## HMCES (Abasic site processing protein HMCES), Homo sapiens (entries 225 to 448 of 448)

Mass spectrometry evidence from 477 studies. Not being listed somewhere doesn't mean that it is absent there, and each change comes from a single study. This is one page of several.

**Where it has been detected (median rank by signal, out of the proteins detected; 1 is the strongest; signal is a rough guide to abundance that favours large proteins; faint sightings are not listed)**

  WM239A cells; #4300 of 7100 (1 study)
  MCF10A cells; #4300 of 7200 (5 studies, 1700 to 4900)
  GAMG cells; #4300 of 7000 (2 studies, 4000 to 4500)
  fibroblasts (Homo sapiens with Murine respirovirus); #4400 of 7300 (1 study)
  NCI-H292 cells; #3900 of 6000 (1 study)
  foreskin fibroblasts; #4800 of 9000 (1 study)
  liver; #4300 of 7000 (3 studies, 3700 to 5300)
  1321N1 cells; #5300 of 11000 (1 study)
  TT cells; #4600 of 8100 (1 study)
  SUM159PT cells; #4100 of 6400 (3 studies, 2200 to 4400)
  prostate cancer organoids; #4300 of 7100 (1 study)
  iPSC-derived neurons; #4700 of 8200 (2 studies, 4200 to 5100)
  medulloblastoma tumor; #4700 of 8300 (1 study)
  head and neck squamous cell carcinoma tumor; #5000 of 9200 (1 study)
  SKM-1 cells; #4000 of 6000 (1 study)
  lung; #4900 of 8800 (3 studies, 2500 to 4900)
  luminal progenitor cells; #4000 of 5800 (1 study)
  double-positive cells; #4000 of 5800 (1 study)
  EBC-1 cells; #4400 of 7100 (1 study)
  SET-2 cells; #4000 of 5900 (1 study)
  H1299 cells; #4600 of 7500 (2 studies, 4200 to 4900)
  choroid plexus organoids; #4200 of 6300 (1 study)
  glioblastoma cells; #4900 of 8700 (2 studies, 3400 to 6500)
  AsPC-1 cells; #4300 of 6700 (1 study)
  placenta barrier model; #4500 of 7200 (1 study)
  ML-2 cells; #4000 of 5800 (1 study)
  skin tumor; #4300 of 6500 (1 study)
  jejunal enteroids; #4400 of 6700 (1 study)
  SK-MEL-147 cells; #4800 of 8000 (1 study)
  tumor; #4200 of 6200 (1 study)
  LPS141 cells; #4400 of 6600 (1 study)
  HFFF-TERT fibroblasts (Homo sapiens with Human betaherpesvirus 5); #4500 of 7000 (2 studies, 3600 to 5400)
  2-cell embryo; #4200 of 6100 (1 study)
  hESC-derived organoids; #4600 of 7200 (1 study)
  SH-SY5Y cells; #5100 of 8700 (5 studies, 4900 to 5900)
  KM12C cells; #4500 of 6800 (1 study)
  BJ-5ta cells; #4400 of 6400 (1 study)
  HMC3 cells; #5000 of 8200 (1 study)
  skin organoid epidermis; #4600 of 7100 (1 study)
  A-498 cells; #4800 of 7400 (1 study)
  breast tumor; #4600 of 6700 (1 study)
  retinal pigment epithelium; #4700 of 7100 (1 study)
  giant cell tumor of bone cells; #4700 of 7000 (1 study)
  induced neurons; #4900 of 7600 (3 studies, 4000 to 6200)
  BT-549 cells; #4800 of 7200 (2 studies, 4600 to 5100)
  LNCaP AI cells; #4700 of 6700 (1 study)
  MEG-01 cells; #4900 of 7400 (1 study)
  A549 cells (Homo sapiens with Influenza A virus); #5500 of 8800 (2 studies, 5300 to 5600)
  cholangiocytes; #5100 of 7500 (1 study)
  Mast97 cells; #5500 of 8700 (1 study)
  MAST109 cells; #5500 of 8700 (1 study)
  colorectal tumor; #6200 of 10000 (1 study)
  KCNR cells; #5900 of 8700 (1 study)
  lentoid bodies; #6100 of 8700 (1 study)
  kidney tubular epithelial cells; #6300 of 9200 (1 study)

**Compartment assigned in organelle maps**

  nucleus; NCI-H1568 cells, NCI-H2009 cells, iNeurons

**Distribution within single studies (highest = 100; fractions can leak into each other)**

  haematopoietic and lymphoid cancer cell lines 100, esophagus cancer cell lines 66, breast cancer cell lines 62, large intestine cancer cell lines 62, down to central nervous system cancer cell lines 31
  HCC70 cells 100, MCF7 cells 97, HCC1937 cells 94, HCC1569 cells 84, down to SK-BR-3 cells 45
  BT-20 cells 100, MCF7 cells 83, HCC38 cells 76, T47D cells 64, down to MDA-MB-157 cells 42
  HCC1937 cells 100, MDA-MB-453 cells 75, MDA-MB-468 cells 68, HCC1599 cells 57, down to SUM185PE cells 39
  HT-29 cells 100, RKO cells 74, induced pluripotent stem cells 44
  RS4;11 cells 100, HEL92.1.7 cells 65, SD-1 cells 58, Kasumi-1 cells 58, down to OCI-AML3 cells 17
  SK-MEL-1 cells 100, A375 cells 79, RPMI-7951 cells 61, G-361 cells 61, down to SK-MEL-3 cells 49
  MN-60 cells 100, COG-LL-402h cells 75, COG-LL-319h cells 69, Kasumi-9 cells 67, down to COG-LL-356h cells 24
  CAL-33 cells 100, Jurkat cells 42, HEK293T cells 41, SK-N-AS cells 20
  HEK293T cells 100, HCT116 cells 90, U2OS cells 81, RPE1 cells 44
  PH5CH hepatocytes 100, HuH-6 cells 95, HLF cells 94, HuH-1 cells 76, down to SNU-182 cells 24
  A431 cells 100, NCI-H2030 cells 60, NCI-H1975 cells 49, MCF7 cells 45, down to SK-MEL-147 cells 12
  MIA PaCa-2 cells 100, PANC-1 cells 45, SW1990 cells 42, HPAC cells 22, down to AsPC-1 cells 14
  PH5CH cells 100, Huh-6 cells 96, HLF cells 94, PH5CM-LTb1 cells 84, down to SNU-182 cells 24
  fractions of HEK293T cells: whole 100, microsomes 67, REEP5-positive ER membrane vesicles 45

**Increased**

  human HCT116 cells | indisulam (24 h) vs DMSO | 1.6× (n=6)
  crude chromatin fraction of human HEK293 cells | heat shock vs control | 3.2× (n=3)
  crude chromatin fraction of human HEK293 cells | heat shock followed by recovery vs control | 2.7× (n=3)
  human HEK293T cells | MLN4924 (2 µM, 24 h) vs DMSO | 1.6× (n=3)
  human HEK293T cells | MLN4924 vs DMSO in complete medium | 1.8× (n=4)
  human HEK293T cells | MLN4924 vs DMSO in cysteine-free medium | 1.6× (n=4)
  human HFFF-TERT fibroblasts | MG132 (from 2 h after infection) vs no MG132, in vaccinia virus infection at 12 h | 1.7× (n=3)
  human induced pluripotent stem cells 201B7 vs human dermal fibroblasts HDF1388 in culture | iPSC 201B7 vs parental dermal fibroblasts | 4.5× (n=3)
  early-stage non-small cell lung cancer tumours | squamous cell carcinoma vs adenocarcinoma | 1.5× (n=32)
  early-stage non-small cell lung cancer tumours | large cell neuroendocrine carcinoma vs adenocarcinoma | 1.7× (n=10)
  human MM1.S multiple myeloma cells | dexamethasone plus spironolactone 10 µM vs solvent control | 2.2× (n=4)
  human MM1.S multiple myeloma cells | dexamethasone plus spironolactone 10 µM vs dexamethasone alone | 1.5× (n=4)
  monocyte-derived myeloid cells from healthy human blood donors | CAF-induced MDSC vs immature dendritic cells | quantified only in CAF-induced MDSC (n=3)
  hSYN1::dTomato-positive cells FACS-sorted from telencephalic organoids grown from human H9 dual reporter stem cells | day 120 vs day 40 in hSYN1::dTomato+ neurons | 1.4× (n=3)
  human OCI-Ly8 diffuse large B cell lymphoma cells | DOT1L inhibitor vs DMSO | 1.6× (n=4)
  human OCI-Ly8 diffuse large B cell lymphoma cells | DOT1L inhibitor plus EZH2 inhibitor vs DMSO | 2.4× (n=4)
  human PaTu-8902 pancreatic cancer cells | 5 uM brequinar (7 days) vs DMSO | 1.5× (n=3)
  chromatin fraction of human U2OS cells | H2O2 (60 min) vs untreated | 1.5× (n=4)

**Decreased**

  human 22Rv1 prostate cancer cells | long-term zinc treatment vs untreated | 2.7× (n=3)
  BRAF-inhibitor-resistant human A375R melanoma cells selected with PLX4032 | CR-1-31-B (10 nM, 36 h) vs DMSO | 1.8× (n=4)
  human A549 cells | PR8 wild-type influenza A virus infection vs mock | 2.1× (n=6)
  human A549 cells | PR8 virus with NS1 F103/M106 infection vs mock | 2.3× (n=6)
  human A549-ACE2 cells | tubercidin vs DMSO, SARS-CoV-2 infected | 2.9× (n=4)
  human A549-ACE2 cells | SARS-CoV-2 infection (24 h) vs uninfected | 1.4× (n=2)
  primary B cells isolated from human peripheral blood and cultured | EBV infection (2 days) vs uninfected | 1.4× (n=3)
  brain organoids derived from human induced pluripotent stem cells | prototypic OROV BeAn infection vs mock | 1.5× (n=3)
  human Calu-3 lung adenocarcinoma cells | alpha variant SARS-CoV-2 (7 days) vs not infected | 1.3× (n=3)
  colorectal cancer patient-derived organoid cells expanded in culture | interferon gamma (600 ng/ml, 48 h) vs DMSO vehicle control | 3.2× (n=3)
  cultured human cells | covalent PIN1 inhibitor CL41 vs DMSO | 1.3× (n=2)
  cultured human cells (FamC set) | Torin plus ATR inhibitor vs Torin alone | 1.3× (n=4)
  cultured human cells | FBL knockdown vs scrambled control, 96 h | 1.5× (n=3)
  human DU145 prostate cancer cells | menadione vs untreated | 1.5× (n=4)
  FACS-sorted erythroid cells from in vitro differentiation of human CD34+ hematopoietic stem and progenitor cells | orthochromatic stage vs polychromatophilic stage | 1.6× (n=4)
  human GSC456 glioblastoma stem cells | YRDC knockdown vs control knockdown, both in high threonine medium | 1.5× (n=4)
  human HCCLM3 hepatocellular carcinoma cells | TGFB1 (10 ng/mL, 48 h) vs untreated | 2× (n=3)
  human HCT116 cells with auxin-inducible degron-tagged UPF1 | auxin-induced UPF1 depletion (24 h) vs DMSO | 1.5× (n=4)
  human HEK293 cells | BI03058451 (1 µM, 24 h) vs DMSO | 1.3× (n=3)
  human HEK293 cells | CC-885 (1 µM, 24 h) vs DMSO | 1.3× (n=3)
  human HEK293 cells | ATP5F1B knockout vs wild type | 1.6× (n=3)
  human HEK293T cells | chronic heat stress 39 °C for 1 day vs 37 °C, Hsp90α knockout | 1.8× (n=3)
  human HEK293T cells | chronic heat stress 39 °C for 4 days vs 37 °C, Hsp90α knockout | 1.9× (n=3)
  human HEK293T cells | chronic heat stress 39 °C for 4 days vs 37 °C, Hsp90β knockout | 1.6× (n=3)
  FBXO31-knockout human HEK293T cells carrying Shield-1-inducible DD-FLAG-FBXO31 | FBXO31 D334N vs wild-type FBXO31, both induced with Shield-1 for 12 h | 1.7× (n=3)
  human HEK293T cells | cysteine-free medium vs complete medium (24 h) | 1.5× (n=4)
  human HEK293T cells | MG132 vs DMSO in complete medium | 1.7× (n=4)
  CD34-positive hematopoietic stem cells from mobilized peripheral blood of healthy donors, expanded in vitro | 14 days on 2D polystyrene vs day 0 | 1.7× (n=4)
  CD34-positive hematopoietic stem cells from mobilized peripheral blood of healthy donors, expanded in vitro | 14 days on 3D PDMS scaffolds vs day 0 | 1.8× (n=4)
  human HepG2 cells | simvastatin (25 µM, 48 h) vs vehicle control | quantified only in control (n=3, technical repeats)
  human HFFF-TERT fibroblasts | vaccinia virus 12 h vs 18 h mock | 1.4× (n=3)
  human HFFF-TERT fibroblasts | vaccinia virus 18 h vs 18 h mock | 1.6× (n=3)
  human HMC3 microglial cells | narciclasine (24 h) vs DMSO | 3× (n=3)
  human HMC3 microglial cells | Torin2 (24 h) vs DMSO | 1.7× (n=3)
  human HT-1080 cells | PSTK knockout vs wild type | 2.2× (n=5)
  human HT-1080 cells | PSTK knockout vs wild type, both treated with BSO | 2.2× (n=5)
  human HT-29 colorectal adenocarcinoma cells | 25 µM mitragynine (24 h) vs DMSO vehicle | quantified only in vehicle control (n=5)
  human HT-29 colorectal adenocarcinoma cells | 50 µM mitragynine (24 h) vs DMSO vehicle | quantified only in vehicle control (n=5)
  human Huh7 hepatoma cells | 10 mM FAC with copper vs untreated | 1.7× (n=4)
  NP-40-insoluble fraction of human IMR90 lung fibroblasts | replicative senescent vs proliferative | 1.5× (n=4)
  NP-40-insoluble fraction of human IMR90 lung fibroblasts | replicative senescent vs proliferative, both ATP-supplemented | 1.6× (n=4)
  proliferative early-passage human IMR90 lung fibroblasts | DMAG-17 (3 days) vs untreated | 1.5× (n=3)
  induced hepatocytes differentiated from human iPSCs in culture vs human induced pluripotent stem cells | induced hepatocytes vs iPSCs, both control | quantified only in iPSC control (n=5)
  human hiPSC-derived Ngn2-induced neurons vs human hiPSCs | Ngn2-induced neurons (18 days) vs hiPSCs | 2.4× (n=2)
  H9 human embryonic stem cells differentiating into induced neurons by NGN2 induction | day 4 vs day 0 of neuronal differentiation | 1.4× (n=2)
  H9 human embryonic stem cells differentiating into induced neurons by NGN2 induction | day 6 vs day 0 of neuronal differentiation | 1.7× (n=2)
  H9 human embryonic stem cells differentiating into induced neurons by NGN2 induction | day 8 vs day 0 of neuronal differentiation | 1.4× (n=2)
  H9 human embryonic stem cells differentiating into induced neurons by NGN2 induction | day 10 vs day 0 of neuronal differentiation | 1.5× (n=2)
  H9 human embryonic stem cells differentiating into induced neurons by NGN2 induction | day 12 vs day 0 of neuronal differentiation | 1.7× (n=2)
  human iPSC-derived cardiomyocytes | day 60 vs day 5 of maturation, cTnC D65A mutant | 13× (n=3)
  human KOLF2.1J iPSCs differentiated into neurons in culture | day 3 of neuronal differentiation vs undifferentiated iPSCs | 1.5× (n=5)
  human KOLF2.1J iPSCs differentiated into neurons in culture | day 7 of neuronal differentiation vs undifferentiated iPSCs | 1.7× (n=5)
  human KOLF2.1J iPSCs differentiated into neurons in culture | day 10 of neuronal differentiation vs undifferentiated iPSCs | 1.9× (n=5)
  human KOLF2.1J iPSCs differentiated into neurons in culture | day 14 of neuronal differentiation vs undifferentiated iPSCs | 2× (n=5)
  human KOLF2.1J iPSCs differentiated into neurons in culture | day 21 of neuronal differentiation vs undifferentiated iPSCs | 1.6× (n=5)
  human Ff-I01 iPSCs differentiated into hepatocyte-like cells in 2D culture | day 7 of differentiation vs day 0 iPSCs | 1.3× (n=3)
  human Ff-I01 iPSCs differentiated into hepatocyte-like cells in 2D culture | day 9 of differentiation vs day 0 iPSCs | 1.8× (n=3)
  human Ff-I01 iPSCs differentiated into hepatocyte-like cells in 2D culture | day 11 of differentiation vs day 0 iPSCs | 2.8× (n=3)
  human Ff-I01 iPSCs differentiated into hepatocyte-like cells in 2D culture | day 13 of differentiation vs day 0 iPSCs | 3.4× (n=3); this study has 2 more such comparisons
  human JMSU1 bladder cancer cells | erdafitinib-resistant vs parental | 1.5× (n=3)
  human K029A melanoma cells | chronic BRAF-inhibitor resistant vs parental, both DMSO-treated | 1.3× (n=3)
  NP-40-soluble proteins of human K562 cells | heat shock (0 h recovery) vs mock shock | 1.7× (n=3)
  NP-40-soluble proteins of human K562 cells | heat shock (1 h recovery) vs mock shock | 1.7× (n=3)
  NP-40-soluble proteins of human K562 cells | heat shock (2 h recovery) vs mock shock | 1.7× (n=3)
  immortalized human KM155C25 skeletal muscle satellite cells | differentiation day 4 (96 h) vs proliferating myoblasts (day -1) | 1.4× (n=3)
  human LNCaP cells grown in charcoal-stripped serum medium | 10 nM R1881 vs ethanol vehicle | 1.8× (n=3)
  human LNCaP cells | compound T (48 h) vs DMSO | 2× (n=3)
  human LX-2 hepatic stellate cell line lysates | TGF-β1 vs untreated | 1.8× (n=6)
  human MCF7 breast cancer cells | tamoxifen-resistant (TAMR) vs parental, both serum-starved and unstimulated | 1.6× (n=3)
  human MDA-MB-231 triple-negative breast cancer cells | cisplatin-resistant vs cisplatin-sensitive | 1.6× (n=3)
  human MDA-MB-231 breast cancer cells | palbociclib (7 days) vs DMSO, in serum-containing medium | 1.3× (n=2)
  human MDA-MB-231 breast cancer cells | palbociclib (7 days) vs DMSO, serum-free medium for the last 24 h | 1.3× (n=3)
  human MIA PaCa-2 pancreatic cancer cells | JPH203 vs untreated | 1.5× (n=3)
  human MM.1S multiple myeloma cells | E14 (1 µM, 18 h) vs DMSO | 1.6× (n=4)
  human MO3.13 oligodendroglial cell line | PMA vs untreated | 2.2× (n=3)
  human NCI-H1944 lung adenocarcinoma cells | IFN-γ (48 h) vs no IFN-γ, both with PTP4A1 siRNA | 1.6× (n=3)
  human OCI-Ly18 diffuse large B cell lymphoma cells | EZH2 inhibitor vs DMSO | 1.7× (n=4)
  human OCI-Ly18 diffuse large B cell lymphoma cells | DOT1L inhibitor plus EZH2 inhibitor vs DMSO | 1.9× (n=4)
  human OMM2.5 uveal melanoma cells expressing Cas9 with a doxycycline-inducible CDS2 sgRNA | doxycycline-induced CDS2 knockout vs DMSO vehicle | 1.5× (n=3)
  human high-grade serous ovarian cancer cells | BCL2 inhibitor (72 h) vs DMSO | quantified only in DMSO (n=3)
  human pancreatic ductal adenocarcinoma cells | JWJ-01-306 (5 days) vs DMSO | 1.5× (n=3)
  human PC3 prostate cancer cells vs human RWPE-1 benign prostate epithelial cells | PC3 prostate cancer cells vs benign RWPE-1 cells, both in MEM | 2.5× (n=3)
  human PC3 cells | compound T (48 h) vs DMSO | 1.6× (n=3)
  human RD-ES Ewing sarcoma cells with doxycycline-inducible EWSR1-FLI1 shRNA | doxycycline-induced EWSR1-FLI1 knockdown vs untreated | 1.6× (n=3)
  human ReNcell neural stem cells differentiated into neurons | day 8 vs day 0 of neuronal induction, 2D culture | 1.5× (n=2)
  human ReNcell neural stem cells differentiated into neurons | day 18 vs day 0 of neuronal induction, 2D culture | 1.4× (n=2)
  in vitro differentiated human SGBS adipocytes | 10 µM TBBPA vs DMSO (8 days) | 2.5× (n=4)
  human SKBR3 cells | 10-fold excess cysteine vs complete medium (24 h) | 1.8× (n=3)
  human SUM159 breast cancer cells | MZ1-resistant vs parental | 2.3× (n=4)
  human SW1222 colorectal cancer cells | hypoxia vs normoxia, both at pH 6.4 | 2× (n=3)
  human SW1222 colorectal cancer cells | acidic pH 6.4 vs pH 7.4, both in hypoxia | 1.6× (n=3)
  PMA-differentiated human THP-1 macrophages | MVA infection (12 h) vs mock-infected (12 h) | 1.5× (n=2)
  PMA-differentiated human THP-1 macrophages | MVA infection with cytosine arabinoside (12 h) vs mock-infected (12 h) | 1.4× (n=2)
  PMA-differentiated human THP-1 macrophages | heat-inactivated MVA (12 h) vs mock-infected (12 h) | 1.3× (n=2)
  human WaGa Merkel cell carcinoma cells | TA shRNA knockdown vs no knockdown, both with doxycycline for 9 days | 1.5× (n=3)

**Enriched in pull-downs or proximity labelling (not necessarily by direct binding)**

  RIME pull-downs from human 42D enzalutamide-resistant prostate cancer cells | ARNTL pull-down vs IgG, enzalutamide-resistant 42D cells | 4.6× (n=4)
  BioID streptavidin pull-downs of BirA*-ARGLU1 from human Flp-In T-REx 293 cells vs streptavidin pull-downs of BirA* control from human Flp-In T-REx 293 cells | BirA*-ARGLU1 pull-down vs BirA* alone, both vehicle-treated | quantified only in ARGLU1 vehicle (n=2)
  biotinylated DNA pull-downs from nuclear extracts of human glioblastoma stem cells | IQGAP3 promoter region 1 DNA pull-down vs control pull-down | 27× (n=2)
  biotinylated DNA pull-downs from nuclear extracts of human glioblastoma stem cells | IQGAP3 promoter region 2 DNA pull-down vs control pull-down | 26× (n=2)
  Strep affinity pull-downs from human HEK293T cells | TwinStrep-AMPK alpha1 pull-down vs vector control pull-down | 5× (n=3)
  human 293T cells | organic solvent extraction of cross-linked nucleic acid-protein complexes vs total cell lysate | 4.2× (n=3)
  anti-GFP chromatin pull-downs from human HEK293T cells with doxycycline-induced GFP-tagged protein | ZBTB11-GFP pull-down vs GFP alone | quantified only in ZBTB11-GFP (n=2)
  anti-GFP chromatin pull-downs from human HEK293T cells with doxycycline-induced GFP-tagged protein | ZBTB7A-GFP pull-down vs GFP alone | quantified only in ZBTB7A-GFP (n=2)
  streptavidin pull-downs from human HEK293T cells expressing a TurboID construct | TurboID-FOXQ1 vs TurboID alone, both with CHIR99021 | quantified only in TurboID-FOXQ1 (n=3)
  acyl-biotin exchange pull-downs from human HEK293T cells | with hydroxylamine vs without hydroxylamine | 6.6× (n=2)
  lysates of interferon-treated, differentiated HBV-replicating HepG2H1.3 cells, pulled down with streptavidin beads | single-stranded DNA oligomer 033 pull-down vs beads only | 62× (n=4)
  lysates of interferon-treated, differentiated HBV-replicating HepG2H1.3 cells, pulled down with streptavidin beads | single-stranded DNA oligomer 034 pull-down vs beads only | 15× (n=4)
  lysates of interferon-treated, differentiated HBV-replicating HepG2H1.3 cells, pulled down with streptavidin beads | single-stranded DNA oligomer 035 pull-down vs beads only | 13× (n=4)
  lysates of interferon-treated, differentiated HBV-replicating HepG2H1.3 cells, pulled down with streptavidin beads | double-stranded DNA oligomer 033 pull-down vs beads only | 9.9× (n=4)
  lysates of interferon-treated, differentiated HBV-replicating HepG2H1.3 cells, pulled down with streptavidin beads | double-stranded DNA oligomer 034 pull-down vs beads only | 2.7× (n=4)
  RIME pull-downs from human LNCaP prostate cancer cells | ARNTL pull-down vs IgG, cells treated with enzalutamide for 48 h | 3.1× (n=4)
  RIME pull-downs from human MCF-7 cells | TRIM24 pull-down vs IgG | quantified only in MCF-7 TRIM24 (n=4)
  RIME pull-downs from human MCF7 cells | anti-ER pull-down vs rabbit IgG, both DMSO-treated | quantified only in ER DMSO (n=4)
  RIME pull-downs from human MCF7 cells | anti-ER pull-down vs rabbit IgG, both Nutlin-treated | quantified only in ER Nutlin (n=4)
  streptavidin pull-downs of biotinylated proteins from human MRC-5/hTERT lung fibroblasts expressing TurboID fusions | IRF9-TurboID vs TurboID-GFP, both with IFN-α2 for 20 min | quantified only in IRF9 20 min (n=3)
  RIME pull-downs from human OCI-Ly7 lymphoma cells | anti-PCGF6 pull-down vs rabbit IgG, DMSO-treated cells | 2.2× (n=4)
  streptavidin pull-downs of biotinylated proteins from human RKO cells expressing TurboID-TRIM52 vs streptavidin pull-downs of biotinylated proteins from human RKO cells expressing TurboID-EGFP | TurboID-TRIM52 pull-down vs TurboID-EGFP pull-down, both with epoxomicin | 2.6× (n=3)
  streptavidin pull-downs from human U2OS Flp-In T-REx cells expressing TurboID fusions, induced with tetracycline for 24 h | TurboID-TAp53β pull-down vs TurboID alone | quantified only in TAp53β (n=3)
  streptavidin pull-downs from human U2OS Flp-In T-REx cells expressing TurboID fusions, induced with tetracycline for 24 h | TurboID-Δ133p53α pull-down vs TurboID alone | quantified only in Δ133p53α (n=3)
  streptavidin pull-downs from human U2OS Flp-In T-REx cells expressing TurboID fusions, induced with tetracycline for 24 h | TurboID-Δ40p53α pull-down vs TurboID alone | quantified only in Δ40p53α (n=3)

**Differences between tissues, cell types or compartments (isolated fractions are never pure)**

  Homo sapiens | cancer-associated fibroblasts vs cancer cell lines | 3.5× lower (n=3)
  Homo sapiens CD4+ T cells | nucleus vs cytosol, resting cells | 3.1× lower (n=3)
  Homo sapiens CD4+ T cells | membrane/organelle fraction vs cytosol, resting cells | 1.6× lower (n=3)
  Homo sapiens HEK293F cells | nuclear fraction vs cytoplasmic fraction | 1.7× higher (n=4)
  human HEK293T cells expressing cleavable epitope-tagged REEP5 | microsomes vs cell lysate | 1.4× lower (n=3)
  Homo sapiens | HepG2 cells vs PH5CH hepatocytes | 2× lower (n=3)
  Homo sapiens | HT-29 cells vs iPSCs | 2.3× higher (n=3)
  human neural stem cells | nucleus vs cytosol | 1.8× higher (n=4)
  Homo sapiens | hSYN1::dTomato+ neurons vs SOX2::EGFP+ progenitors at day 40 | 1.5× lower (n=3)
  Homo sapiens | RKO cells vs iPSCs | 1.7× higher (n=3)

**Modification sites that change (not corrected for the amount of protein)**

  S154 phosphorylation (Q96FZ2): human BL-2 Burkitt lymphoma cells | 30 min anti-IgM stimulation vs unstimulated, both with DMSO solvent | 1.3× higher (n=2)
  S160 phosphorylation (Q96FZ2): human RPE-1 retinal pigment epithelial cells | DYRK1A(WT)-SFB overexpression vs parental | 1.4× lower (n=4)
  S309 phosphorylation (Q96FZ2): human SU-DHL-4 cells | additional 10% serum (10 min) vs untreated | 1.6× lower (n=4)
  T5 phosphorylation (Q96FZ2): human pancreatic ductal adenocarcinoma cells | copanlisib (24 h) vs vehicle control (24 h) | 2.4× higher (n=3)
  T5 phosphorylation (Q96FZ2): human pancreatic ductal adenocarcinoma cells | copanlisib plus subasumstat (24 h) vs vehicle control (24 h) | 2.2× higher (n=3)